# Bos taurus GNPAT, Dihydroxyacetone phosphate acyltransferase

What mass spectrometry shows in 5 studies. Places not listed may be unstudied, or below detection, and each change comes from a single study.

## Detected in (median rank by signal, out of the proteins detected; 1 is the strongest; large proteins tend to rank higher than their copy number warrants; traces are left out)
- sperm [no. 620 of 1700 (3 studies, 460 to 630)]
- myoblasts [no. 2400 of 4800 (1 study)]
- kidney [no. 3400 of 5200 (1 study)]